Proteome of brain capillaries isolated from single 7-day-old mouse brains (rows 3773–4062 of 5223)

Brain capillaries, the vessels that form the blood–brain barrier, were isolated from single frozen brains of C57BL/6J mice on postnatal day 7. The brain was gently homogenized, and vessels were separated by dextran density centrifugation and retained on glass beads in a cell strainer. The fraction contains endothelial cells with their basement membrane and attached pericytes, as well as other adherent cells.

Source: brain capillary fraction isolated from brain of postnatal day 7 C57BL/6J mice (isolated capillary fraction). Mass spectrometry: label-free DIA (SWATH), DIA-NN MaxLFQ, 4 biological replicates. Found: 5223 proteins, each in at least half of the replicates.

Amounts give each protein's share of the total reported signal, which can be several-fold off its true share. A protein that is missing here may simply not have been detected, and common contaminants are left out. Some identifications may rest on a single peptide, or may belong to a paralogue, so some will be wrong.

3773. Exoc6b/Exoc6  15 ppm
3774. Ints4  15 ppm
3775. Pcid2  15 ppm
3776. N4bp3  15 ppm
3777. Thumpd1  15 ppm
3778. Fstl1  15 ppm
3779. Slc5a6  15 ppm
3780. Parp4  15 ppm
3781. Tgfbr2  15 ppm
3782. Mark4  15 ppm
3783. Cracr2b  15 ppm
3784. Larp7  15 ppm
3785. Gphn  15 ppm
3786. Fam162b  15 ppm
3787. Oxnad1  15 ppm
3788. Prkce  15 ppm
3789. Tie1  15 ppm
3790. Aup1  15 ppm
3791. Pom121  15 ppm
3792. Tmem131  15 ppm
3793. Commd3  15 ppm
3794. Vma12  15 ppm
3795. Stat1  15 ppm
3796. Syngr1  15 ppm
3797. Heg1  15 ppm
3798. Acaca  15 ppm
3799. Syt5  15 ppm
3800. Flt4  15 ppm
3801. Usp19  15 ppm
3802. Heph  15 ppm
3803. Cryzl2  15 ppm
3804. Cnnm2  15 ppm
3805. Magi1  15 ppm
3806. Sbspon  15 ppm
3807. Arfgef2/Arfgef1  15 ppm
3808. Mrpl32  15 ppm
3809. Sh3kbp1  15 ppm
3810. Iba57  15 ppm
3811. Ppm1g  15 ppm
3812. Phip  15 ppm
3813. Pdcd4  15 ppm
3814. Acap3  15 ppm
3815. Lrrfip2  15 ppm
3816. Xpo1  15 ppm
3817. Trappc2l  15 ppm
3818. Pofut1  15 ppm
3819. Mark2  15 ppm
3820. Reln  15 ppm
3821. Arl2  15 ppm
3822. Coro7  15 ppm
3823. Msi2  15 ppm
3824. Vps9d1  15 ppm
3825. Picalm  15 ppm
3826. Ccdc12  15 ppm
3827. Cdca8  15 ppm
3828. Fam3a  15 ppm
3829. Tmem120a  15 ppm
3830. Pfkp  15 ppm
3831. Mrps2  15 ppm
3832. Plpp1  15 ppm
3833. Naa35  15 ppm
3834. Hip1r  15 ppm
3835. Lta4h  15 ppm
3836. Nsd1  15 ppm
3837. Bpnt1  15 ppm
3838. B4gat1  15 ppm
3839. Prkca  15 ppm
3840. Pak6  15 ppm
3841. Mrpl47  15 ppm
3842. Ppm1h  15 ppm
3843. Birc6  15 ppm
3844. Hectd1  15 ppm
3845. Fbxo22  15 ppm
3846. Nell2  14 ppm
3847. Pet117  14 ppm
3848. Iap  14 ppm
3849. Ddrgk1  14 ppm
3850. Fzd7  14 ppm
3851. Nt5c3a  14 ppm
3852. Usp15  14 ppm
3853. Nup88  14 ppm
3854. Sart3  14 ppm
3855. Sqle  14 ppm
3856. Eif2b4  14 ppm
3857. Eno2  14 ppm
3858. Raph1  14 ppm
3859. Sorcs2  14 ppm
3860. Hdhd5  14 ppm
3861. Col11a1  14 ppm
3862. Golga2  14 ppm
3863. Lgals3bp  14 ppm
3864. Dock4  14 ppm
3865. Tmem230  14 ppm
3866. Cpne5/Cpne8  14 ppm
3867. Ptpn23  14 ppm
3868. Hebp1  14 ppm
3869. Vma22  14 ppm
3870. Nkrf  14 ppm
3871. Nisch  14 ppm
3872. Ppif  14 ppm
3873. Atrn  14 ppm
3874. Pomt1  14 ppm
3875. Lrig1  14 ppm
3876. Man1b1  14 ppm
3877. Gnl1  14 ppm
3878. Ctps1  14 ppm
3879. Rbm28  14 ppm
3880. Coq3  14 ppm
3881. Gpc4  14 ppm
3882. Trim9  14 ppm
3883. Gas7  14 ppm
3884. Cul1  14 ppm
3885. Taf6  14 ppm
3886. Prkd2  14 ppm
3887. Znf579  14 ppm
3888. Agfg1  14 ppm
3889. Eps8  14 ppm
3890. Tom1l2  14 ppm
3891. Pdxk  14 ppm
3892. Tdg  14 ppm
3893. Prkar2a/Prkar2b  14 ppm
3894. Fam98b  14 ppm
3895. Ndufaf3  14 ppm
3896. Actr1b  14 ppm
3897. Aco1  14 ppm
3898. Gatad2b  14 ppm
3899. Rps6ka3/Rps6ka2  14 ppm
3900. Nkap  14 ppm
3901. Washc4  14 ppm
3902. Efnb1  14 ppm
3903. Med10  14 ppm
3904. Cd44  14 ppm
3905. Sec24a  14 ppm
3906. Slc11a2  14 ppm
3907. Fryl  14 ppm
3908. Znf366  14 ppm
3909. Cnot2  14 ppm
3910. Sars2  14 ppm
3911. Ebna1bp2  14 ppm
3912. Avl9  14 ppm
3913. Mrpl10  14 ppm
3914. Aldh1b1  14 ppm
3915. Uchl3  14 ppm
3916. Glrx3  14 ppm
3917. Slc22a17  14 ppm
3918. Rrp1  14 ppm
3919. Tbc1d23  14 ppm
3920. Itih2  14 ppm
3921. Ugp2  14 ppm
3922. Gabpa  14 ppm
3923. Ranbp9/Ranbp10  14 ppm
3924. Nup214  14 ppm
3925. Vsig10  14 ppm
3926. Pik3r1  14 ppm
3927. Strn4  14 ppm
3928. Shroom2/Shroom4  14 ppm
3929. Ubxn1  14 ppm
3930. Ppfia1  14 ppm
3931. Prkag1  14 ppm
3932. Nmt2  14 ppm
3933. Dyrk1a  14 ppm
3934. Ints6  14 ppm
3935. Arhgef9  14 ppm
3936. Vps33a  14 ppm
3937. Wdr33  14 ppm
3938. Slc17a5  14 ppm
3939. Hs2st1  14 ppm
3940. Ptprc  14 ppm
3941. Mamdc2  14 ppm
3942. Utp20  13 ppm
3943. Rnf213  13 ppm
3944. Txndc17  13 ppm
3945. Gpr89  13 ppm
3946. Ankfy1  13 ppm
3947. Sntb1  13 ppm
3948. Yy1  13 ppm
3949. Rbm4/Rbm4b  13 ppm
3950. Lsm12  13 ppm
3951. Rab23  13 ppm
3952. Ppp2r5b  13 ppm
3953. Sin3a  13 ppm
3954. Ralgapa1  13 ppm
3955. Gas6  13 ppm
3956. Lrrc73  13 ppm
3957. Armcx3  13 ppm
3958. Dmxl2  13 ppm
3959. Lama3  13 ppm
3960. Thsd7a  13 ppm
3961. Pdlim1  13 ppm
3962. Sae1  13 ppm
3963. Pelo  13 ppm
3964. Ndrg1  13 ppm
3965. Snf8  13 ppm
3966. G6pdx  13 ppm
3967. Ccdc127  13 ppm
3968. Kctd10  13 ppm
3969. Plxdc2  13 ppm
3970. Isca1  13 ppm
3971. Man2b2  13 ppm
3972. Alg12  13 ppm
3973. mt-Co3  13 ppm
3974. Abhd11  13 ppm
3975. Mrps10  13 ppm
3976. Wars2  13 ppm
3977. Wdr13  13 ppm
3978. Eif4e2  13 ppm
3979. Oga  13 ppm
3980. Enpp4  13 ppm
3981. Bcl2  13 ppm
3982. Cadm3  13 ppm
3983. Fbxo2  13 ppm
3984. Anapc7  13 ppm
3985. Gtf2a2  13 ppm
3986. Arfgap2  13 ppm
3987. Mrtfb  13 ppm
3988. Rfx3  13 ppm
3989. Ppm1f  13 ppm
3990. Selenbp1/Selenbp2  13 ppm
3991. Npr1  13 ppm
3992. Eml1  13 ppm
3993. Ror2  13 ppm
3994. Shank2  13 ppm
3995. Ipo9  13 ppm
3996. Nae1  13 ppm
3997. C2cd4c  13 ppm
3998. Rapgef2  13 ppm
3999. Pla2g15  13 ppm
4000. Coch  13 ppm
4001. Nup50  13 ppm
4002. Wdfy3  13 ppm
4003. Vrk3  13 ppm
4004. Samhd1  13 ppm
4005. Smc5  13 ppm
4006. Fundc1  13 ppm
4007. Tm2d2  13 ppm
4008. Chd7  13 ppm
4009. Ep400  13 ppm
4010. Hdhd2  13 ppm
4011. Ints5  13 ppm
4012. Slc38a10  13 ppm
4013. Keap1  13 ppm
4014. Ercc2  13 ppm
4015. Znf580  13 ppm
4016. Gabrb2  13 ppm
4017. Gdap1l1  13 ppm
4018. Rap1b  13 ppm
4019. Serpina1d  13 ppm
4020. Mcm2  13 ppm
4021. Mpp2  13 ppm
4022. Arhgef15  13 ppm
4023. Elac2  13 ppm
4024. Lrch1  13 ppm
4025. Pnisr  13 ppm
4026. Mgll  13 ppm
4027. Grk6  13 ppm
4028. Msh5  13 ppm
4029. Dmac2l  13 ppm
4030. Slfn5  13 ppm
4031. Zfp384  13 ppm
4032. Ncs1  13 ppm
4033. Erg  13 ppm
4034. Plp1  13 ppm
4035. Rtf1  13 ppm
4036. Agap2  13 ppm
4037. Hook3  13 ppm
4038. Gtf3c2  13 ppm
4039. Pex6  13 ppm
4040. Cbx6  13 ppm
4041. Gdpd5  13 ppm
4042. Tktl1  13 ppm
4043. Myg1  13 ppm
4044. Utp11  13 ppm
4045. Notch3  13 ppm
4046. Triobp  13 ppm
4047. Chrne  13 ppm
4048. Snx5  13 ppm
4049. Cnot10  13 ppm
4050. Dtd1  13 ppm
4051. Pik3c2a  13 ppm
4052. Lipt2  12 ppm
4053. Apba1  12 ppm
4054. Fbxo41  12 ppm
4055. Cul5  12 ppm
4056. Mcf2l  12 ppm
4057. Them4  12 ppm
4058. Daam1  12 ppm
4059. RO60  12 ppm
4060. Prepl  12 ppm
4061. Pgm2  12 ppm
4062. Med23  12 ppm